Zea mays 40S ribosomal protein SA (ZEAMMB73_Zm00001d027527)

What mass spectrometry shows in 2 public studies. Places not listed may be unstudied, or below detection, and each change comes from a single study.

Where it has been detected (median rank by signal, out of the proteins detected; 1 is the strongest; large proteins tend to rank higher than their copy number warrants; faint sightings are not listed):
* root (Zea mays with Herbaspirillum seropedicae)	no. 99 of 1000 (1 study)
* embryo	no. 620 of 1700 (1 study)
* callus	no. 660 of 1400 (1 study)

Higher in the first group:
* callus induced from mature embryo (one month) vs mature embryo, in callus induced in culture from mature zygotic embryos of maize Tuxpeño VS-535 vs mature zygotic embryos of maize Tuxpeño VS-535: 1.6× (n=3)